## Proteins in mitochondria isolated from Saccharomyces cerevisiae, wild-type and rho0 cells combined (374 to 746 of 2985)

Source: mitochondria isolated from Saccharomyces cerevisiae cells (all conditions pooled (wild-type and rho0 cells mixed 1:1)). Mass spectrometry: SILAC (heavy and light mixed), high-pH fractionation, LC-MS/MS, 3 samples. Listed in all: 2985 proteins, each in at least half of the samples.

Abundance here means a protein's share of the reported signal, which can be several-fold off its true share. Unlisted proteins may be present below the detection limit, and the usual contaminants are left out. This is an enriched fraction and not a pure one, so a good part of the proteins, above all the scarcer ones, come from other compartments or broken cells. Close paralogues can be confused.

symbol	accession	abundance (%)	usual_location
PEX11	Q12462	0.05	peroxisome
EMC1	P25574	0.05	endoplasmic reticulum
RVB1	Q03940	0.049	nucleus
YGR130C	P53278	0.049	
URA2	P07259	0.049	cytoplasm
HEM1	P09950	0.049	mitochondrion
APE3	P37302	0.048	vacuole
SOD2	P00447	0.048	mitochondrion
RSN1	Q03516	0.048	membrane
AIM45	Q12480	0.048	mitochondrion
NUP170	P38181	0.048	nucleus and nuclear pore complex
ZRC1	P20107	0.047	vacuole
COQ5	P49017	0.047	mitochondrion
ISW1	P38144	0.047	nucleus
TMA19	P35691	0.047	cytoplasm and cytoskeleton
OMS1	Q06668	0.047	mitochondrion
GRX5	Q02784	0.047	mitochondrion
YCF1	P39109	0.047	vacuole
NOP7	P53261	0.047	nucleus and nucleolus
NUP57	P48837	0.046	nucleus and nuclear pore complex
SEC17	P32602	0.046	membrane
ARG7	Q04728	0.046	mitochondrion
YCP4	P25349	0.046	cytoplasm and membrane raft
NEW1	Q08972	0.046	cytoplasm and nucleus
LHS1	P36016	0.046	endoplasmic reticulum
EGD2	P38879	0.046	cytoplasm and nucleus
GVP36	P40531	0.045	Golgi
YET1	P35723	0.045	endoplasmic reticulum
TCB2	P48231	0.045	cell membrane and endoplasmic reticulum
MKT1	P40850	0.045	cytoplasm and cytosol
YLH47	Q06493	0.045	mitochondrion
TIM54	P47045	0.045	mitochondrion
PAM17	P36147	0.045	mitochondrion
ERV29	P53337	0.044	endoplasmic reticulum
YPT7	P32939	0.044	late endosome and vacuole
SEC24	P40482	0.044	cytoplasm and cytoplasmic vesicle
GLT1	Q12680	0.044	
ATP15	P21306	0.044	mitochondrion
QCR6	P00127	0.044	mitochondrion
PAM18	Q07914	0.044	mitochondrion
RPL6A	Q02326	0.043	cytoplasm
MAS1	P10507	0.043	mitochondrion
APE2	P32454	0.043	periplasm and cytoplasm
ACS2	P52910	0.043	cytoplasm and nucleus
MRP7	P12687	0.043	mitochondrion
PFK2	P16862	0.043	cytoplasm and mitochondrion
CYB5	P40312	0.043	endoplasmic reticulum and microsome membrane
NUP133	P36161	0.042	nucleus and nuclear pore complex
SPT16	P32558	0.042	nucleus and chromosome
SAM50	P53969	0.042	mitochondrion
MRPL35	Q06678	0.042	mitochondrion
MSC6	Q08818	0.042	mitochondrion
UTP22	P53254	0.042	nucleus and nucleolus
HFD1	Q04458	0.042	lipid droplet and mitochondrion
RHO3	Q00245	0.042	cell membrane
MRP1	P10662	0.042	mitochondrion
SEC13	Q04491	0.042	cytoplasmic vesicle and copii-coated vesicle membrane
PMR1	P13586	0.042	Golgi
RPC40	P07703	0.041	nucleus and nucleolus
RPP1A	P05318	0.041	cytoplasm
HXT7	P39004	0.041	membrane
MLP1	Q02455	0.041	nucleus and nuclear pore complex
MGM1	P32266	0.041	mitochondrion
NOG1	Q02892	0.041	nucleus and nucleolus
SRP68	P38687	0.041	cytoplasm and nucleus
NFU1	P32860	0.041	mitochondrion
AIM24	P47127	0.04	mitochondrion
SSM4	P40318	0.04	endoplasmic reticulum and nucleus
UFD2	P54860	0.04	cytoplasm and nucleus
ADE3	P07245	0.04	cytoplasm and nucleus
MNN5	P46982	0.04	Golgi
RPP1B	P10622	0.04	cytoplasm
PRX1	P34227	0.04	mitochondrion
COX15	P40086	0.039	mitochondrion
SNQ2	P32568	0.039	membrane
MGM101	P32787	0.039	mitochondrion
PGA2	P53903	0.039	endoplasmic reticulum and nucleus
GUT2	P32191	0.039	mitochondrion
CAM1	P29547	0.038	cytoplasm and nucleus
COX2	P00410	0.038	mitochondrion
SPC110	P32380	0.038	nucleus and cytoplasm
LEU9	Q12166	0.038	mitochondrion
NHP2	P32495	0.038	nucleus and nucleolus
TCD1	P38756	0.038	mitochondrion
CCP1	P00431	0.038	mitochondrion
KTR1	P27810	0.038	Golgi
AIM36	Q03798	0.038	mitochondrion
PSG1	P36081	0.037	Golgi and cytoplasmic vesicle
GIN4	Q12263	0.037	cytoplasm and bud neck
GPP1	P41277	0.037	cytoplasm and nucleus
MAK5	P38112	0.037	nucleus and nucleolus
RCF1	Q03713	0.037	mitochondrion
LAP3	Q01532	0.037	cytoplasm and mitochondrion
HMO1	Q03973	0.036	nucleus and nucleolus
ERP2	P39704	0.036	endoplasmic reticulum
SGT2	Q12118	0.036	cytoplasm
NUP188	P52593	0.036	nucleus and nuclear pore complex
NAM7	P30771	0.036	cytoplasm
KRS1	P15180	0.036	cytoplasm
EMP47	P43555	0.036	Golgi and endoplasmic reticulum
GPI17	Q04080	0.036	endoplasmic reticulum
ALG9	P53868	0.036	endoplasmic reticulum
EBP2	P36049	0.036	nucleus and nucleolus
PTH2	P34222	0.036	cytoplasm
RDL2	Q08742	0.036	mitochondrion
ERG3	P32353	0.036	endoplasmic reticulum
MCK1	P21965	0.036	
RNQ1	P25367	0.035	cytoplasm and nucleus
ISD11	Q6Q560	0.035	mitochondrion
ARG5,6	Q01217	0.035	mitochondrion
NVJ2	Q06833	0.035	endoplasmic reticulum and nucleus
SEC18	P18759	0.035	cytoplasm
COA1	P40452	0.035	mitochondrion
RPL24A	P04449	0.035	cytoplasm
FMP52	P40008	0.034	mitochondrion
RVB2	Q12464	0.034	nucleus and nucleoplasm
YPT52	P36018	0.034	cell membrane and endoplasmic reticulum
AYR1	P40471	0.034	lipid droplet and mitochondrion
MSS51	P32335	0.034	mitochondrion
PSD1	P39006	0.034	mitochondrion and lipid droplet
NUP145	P49687	0.034	nucleus and nuclear pore complex
CRP1	P38845	0.034	
MRPL17	P36528	0.034	mitochondrion
CDC39	P25655	0.033	cytoplasm and nucleus
KRE2	P27809	0.033	Golgi
NDC1	P32500	0.033	nucleus and nuclear pore complex
BBC1	P47068	0.033	cytoplasm and cytoskeleton
BMS1	Q08965	0.033	cytoplasm and nucleus
DCP2	P53550	0.033	cytoplasm and p-body
CCT8	P47079	0.033	cytoplasm
PET10	P36139	0.033	lipid droplet and membrane
PSA1	P41940	0.033	cytoplasm
SSD1	P24276	0.033	
YML6	P51998	0.033	mitochondrion
UTP4	Q06679	0.033	nucleus and nucleolus
BMH1	P29311	0.033	
ACH1	P32316	0.033	cytoplasm
SRP54	P20424	0.033	cytoplasm and endoplasmic reticulum
LYS4	P49367	0.033	mitochondrion
EDC3	P39998	0.032	cytoplasm and p-body
IPP1	P00817	0.032	cytoplasm
AIM41	Q12032	0.032	mitochondrion
COQ1	P18900	0.032	mitochondrion
RSM25	P40496	0.032	mitochondrion
STH1	P32597	0.032	nucleus
EMC2	P47133	0.032	endoplasmic reticulum
NIP7	Q08962	0.032	cytoplasm and nucleus
ERB1	Q04660	0.032	nucleus and nucleolus
RSP5	P39940	0.032	cytoplasm and nucleus
YCK2	P23292	0.032	cell membrane
MNN11	P46985	0.031	Golgi
NAN1	Q02931	0.031	nucleus and nucleolus
MGR1	P25573	0.031	mitochondrion
SAM37	P50110	0.031	mitochondrion
AFG3	P39925	0.031	mitochondrion
COX12	Q01519	0.031	mitochondrion
DHH1	P39517	0.031	cytoplasm and p-body
ECM21	P38167	0.031	cytoplasm
SSO2	P39926	0.031	membrane
OXA1	P39952	0.031	mitochondrion
RIM2	P38127	0.031	mitochondrion
HXK2	P04807	0.031	
PGI1	P12709	0.031	cytoplasm and cytosol
GAA1	P39012	0.031	endoplasmic reticulum
PEP4	P07267	0.031	vacuole
NSG2	P53898	0.031	endoplasmic reticulum
QCR7	P00128	0.031	mitochondrion
NUP116	Q02630	0.031	nucleus and nuclear pore complex
MAK21	Q12176	0.031	nucleus and nucleolus
NAM2	P11325	0.03	mitochondrion
AAT1	Q01802	0.03	mitochondrion
SRP40	P32583	0.03	
HXT2	P23585	0.03	membrane
NUP85	P46673	0.03	nucleus and nuclear pore complex
VTC3	Q02725	0.03	vacuole and cytoplasm
STT4	P37297	0.03	
SNL1	P40548	0.03	endoplasmic reticulum and nucleus
SWP1	Q02795	0.03	endoplasmic reticulum
GAP1	P19145	0.03	cell membrane and endoplasmic reticulum
YGR266W	P53326	0.03	
TRA1	P38811	0.03	nucleus
RLI1	Q03195	0.03	cytoplasm and nucleus
CDC33	P07260	0.029	cytoplasm and nucleus
ARP2	P32381	0.029	cytoplasm and cytoskeleton
SFH5	P47008	0.029	cytoplasm and endoplasmic reticulum
SDH2	P21801	0.029	mitochondrion
DBP9	Q06218	0.029	nucleus and nucleolus
RPL8B	P29453	0.029	cytoplasm
GRX2	P17695	0.029	cytoplasm and mitochondrion
UGO1	Q03327	0.029	mitochondrion
GLR1	P41921	0.029	cytoplasm and nucleus
YPR063C	Q12160	0.029	endoplasmic reticulum
SKP1	P52286	0.029	cytoplasm and nucleus
RNR4	P49723	0.029	nucleus
RPG1	P38249	0.029	cytoplasm
ALG2	P43636	0.029	endoplasmic reticulum
PBP1	P53297	0.029	cytoplasm and nucleus
YIL108W	P40483	0.029	cytoplasm
RAS2	P01120	0.028	cell membrane
NCA2	Q12374	0.028	mitochondrion
RSC8	P43609	0.028	nucleus
MGR3	Q04472	0.028	mitochondrion
KES1	P35844	0.028	cytoplasm and Golgi
ERG28	P40030	0.028	endoplasmic reticulum
OLA1	P38219	0.028	cytoplasm
SCJ1	P25303	0.028	endoplasmic reticulum
MCX1	P38323	0.028	mitochondrion
UTP20	P35194	0.028	cytoplasm and nucleus
PDR15	Q04182	0.028	membrane
NUG1	P40010	0.028	nucleus
NOP12	Q08208	0.028	nucleus and nucleolus
SOD1	P00445	0.028	cytoplasm and mitochondrion
NOP4	P37838	0.027	nucleus and nucleolus
UTH1	P36135	0.027	mitochondrion and secreted
RAP1	P11938	0.027	nucleus and chromosome
ACO2	P39533	0.027	mitochondrion
RPL39	P04650	0.027	cytoplasm
VMA9	Q3E7B6	0.027	vacuole
FPR2	P32472	0.027	endoplasmic reticulum
DNM1	P54861	0.027	mitochondrion
ALE1	Q08548	0.027	endoplasmic reticulum
RPL26B	P53221	0.027	cytoplasm
GPT2	P36148	0.027	lipid droplet and endoplasmic reticulum
TSC13	Q99190	0.027	endoplasmic reticulum
GET1	P53192	0.027	endoplasmic reticulum and Golgi
GBP2	P25555	0.027	cytoplasm and nucleus
MRT4	P33201	0.027	nucleus and nucleolus
NUM1	Q00402	0.027	bud tip
MIC19	P43594	0.026	mitochondrion
TRX3	P25372	0.026	mitochondrion
YOR1	P53049	0.026	cell membrane
ATP16	Q12165	0.026	mitochondrion
YMC2	P38087	0.026	mitochondrion
TOP2	P06786	0.026	nucleus
DBP10	Q12389	0.026	nucleus and nucleolus
ATP11	P32453	0.026	mitochondrion
GET2	P40056	0.026	endoplasmic reticulum and Golgi
HSC82	P15108	0.026	cytoplasm and mitochondrion
DRS1	P32892	0.026	nucleus and nucleolus
ECM33	P38248	0.026	cell membrane and secreted
KTR3	P38130	0.025	membrane
VAS1	P07806	0.025	cytoplasm and mitochondrion
TED1	P40533	0.025	endoplasmic reticulum
BCS1	P32839	0.025	mitochondrion
BGL2	P15703	0.025	secreted and cell wall
GCD11	P32481	0.025	cytoplasm and cytosol
HEM14	P40012	0.025	mitochondrion
NUP120	P35729	0.025	nucleus and nuclear pore complex
MDL2	P33311	0.025	mitochondrion
SEC28	P40509	0.025	cytoplasm and Golgi
ATP17	Q06405	0.025	mitochondrion
PDR16	P53860	0.025	lipid droplet and microsome membrane
FZO1	P38297	0.025	mitochondrion
SRM1	P21827	0.025	nucleus
EMC4	P53073	0.025	endoplasmic reticulum
NOG2	P53742	0.025	nucleus and nucleolus
SPC3	Q12133	0.025	endoplasmic reticulum
TIF4631	P39935	0.025	cytoplasm and p-body
MRPL1	Q04599	0.025	mitochondrion
RPL31A	P0C2H8	0.024	cytoplasm
POM33	Q12164	0.024	endoplasmic reticulum and nucleus
SSP120	P39931	0.024	
GPD1	Q00055	0.024	cytoplasm and peroxisome
ELO2	P25358	0.024	endoplasmic reticulum
OST3	P48439	0.024	endoplasmic reticulum
FAA4	P47912	0.024	lipid droplet
CPR1	P14832	0.024	cytoplasm and nucleus
COX13	P32799	0.024	mitochondrion
MRPL15	P36523	0.024	mitochondrion
FMP41	P53889	0.024	mitochondrion
LIP5	P32875	0.024	mitochondrion
PPA2	P28239	0.024	mitochondrion
RDL1	Q12305	0.024	mitochondrion
TOH1	P46992	0.024	cell membrane
PWP2	P25635	0.024	nucleus and nucleolus
ATG27	P46989	0.024	cytoplasmic vesicle membrane and Golgi
RPC19	P28000	0.024	nucleus and nucleolus
SEC62	P21825	0.024	endoplasmic reticulum
TIM11	P81449	0.024	mitochondrion
GCN20	P43535	0.024	
GDA1	P32621	0.023	Golgi
SPB1	P25582	0.023	nucleus and nucleolus
SEC66	P33754	0.023	endoplasmic reticulum
OM14	P38325	0.023	mitochondrion
CHC1	P22137	0.023	cytoplasmic vesicle membrane and membrane
MIC26	P50087	0.023	mitochondrion
UGP1	P32861	0.023	
NUP84	P52891	0.023	nucleus and nuclear pore complex
RRF1	P38771	0.023	mitochondrion
BRX1	Q08235	0.023	nucleus and nucleolus
NUP49	Q02199	0.023	nucleus and nuclear pore complex
EMC5	P40540	0.023	endoplasmic reticulum
UTP8	P53276	0.023	nucleus and nucleolus
UTP15	Q04305	0.023	nucleus and nucleolus
GNP1	P48813	0.023	mitochondrion
CHS1	P08004	0.023	cell membrane
MRPL4	P36517	0.023	mitochondrion
ROT2	P38138	0.023	endoplasmic reticulum
RPL24B	P24000	0.023	cytoplasm
ENO1	P00924	0.023	cytoplasm
MRPL13	Q02204	0.023	mitochondrion
TIF3	P34167	0.023	
HTZ1	Q12692	0.023	nucleus and chromosome
PRT1	P06103	0.023	cytoplasm
DIP2	Q12220	0.022	nucleus and nucleolus
RBG1	P39729	0.022	cytoplasm
NET1	P47035	0.022	nucleus and nucleolus
CWH43	P25618	0.022	cell membrane and endoplasmic reticulum
RRP12	Q12754	0.022	cytoplasm and nucleus
ARP3	P47117	0.022	cytoplasm and cytoskeleton
GRS1	P38088	0.022	cytoplasm and mitochondrion
BNA4	P38169	0.022	mitochondrion
GPI16	P38875	0.022	endoplasmic reticulum
VTC2	P43585	0.022	vacuole and cytoplasm
ERG25	P53045	0.022	endoplasmic reticulum
HCA4	P20448	0.022	nucleus and nucleolus
UTP13	Q05946	0.022	nucleus and nucleolus
SDH3	P33421	0.021	mitochondrion
EPS1	P40557	0.021	endoplasmic reticulum
YJU3	P28321	0.021	lipid droplet and cytoplasm
YTM1	Q12024	0.021	nucleus and nucleolus
SCM4	P32564	0.021	membrane
CYB2	P00175	0.021	mitochondrion
EMG1	Q06287	0.021	nucleus and nucleolus
WTM1	Q12363	0.021	cytoplasm and nucleus
RCF2	P53721	0.021	mitochondrion
YKT6	P36015	0.021	cell membrane
YLR413W	Q06689	0.021	cell membrane
GAS1	P22146	0.021	cell membrane and secreted
MSY1	P48527	0.021	mitochondrion
OSH6	Q02201	0.021	cytoplasm and cell membrane
PTC5	Q12511	0.02	mitochondrion
AHP1	P38013	0.02	cytoplasm
YCK1	P23291	0.02	cell membrane and mitochondrion
PRS3	P38689	0.02	cytoplasm
MPM1	P40364	0.02	mitochondrion
GCV1	P48015	0.02	mitochondrion
EXP1	Q07541	0.02	endoplasmic reticulum and cytoplasmic vesicle
CYT2	Q00873	0.02	mitochondrion
FIS1	P40515	0.02	mitochondrion
PRB1	P09232	0.02	vacuole
GLE2	P40066	0.02	nucleus and nuclear pore complex
TIF6	Q12522	0.02	cytoplasm and nucleus
MNN1	P39106	0.02	Golgi
RRB1	Q04225	0.02	nucleus
YKR070W	P36151	0.02	mitochondrion
PIS1	P06197	0.02	microsome membrane and endoplasmic reticulum
NOP10	Q6Q547	0.02	nucleus and nucleolus
SSQ1	Q05931	0.02	mitochondrion
COQ6	P53318	0.02	mitochondrion
SEH1	P53011	0.02	nucleus and nuclear pore complex
RER1	P25560	0.02	Golgi
CKA2	P19454	0.02	
ZUO1	P32527	0.02	cytoplasm
NUP82	P40368	0.02	nucleus and nuclear pore complex
ARC35	P53731	0.019	cytoplasm and cytoskeleton
ATP12	P22135	0.019	mitochondrion
ACP1	P32463	0.019	mitochondrion
CHD1	P32657	0.019	nucleus
LYS1	P38998	0.019	peroxisome
KRE6	P32486	0.019	Golgi
TOS1	P38288	0.019	secreted and cell wall
PHO91	P27514	0.019	vacuole
ALG12	P53730	0.019	endoplasmic reticulum
ATP20	Q12233	0.019	mitochondrion
NOP14	Q99207	0.019	nucleus and nucleolus
RPA43	P46669	0.019	nucleus and nucleolus
SCO2	P38072	0.019	mitochondrion
MST1	P07236	0.019	mitochondrion
SEC53	P07283	0.019	cytoplasm
POL5	P39985	0.019	nucleus and nucleolus
HHO1	P53551	0.019	nucleus and chromosome
ERJ5	P43613	0.019	endoplasmic reticulum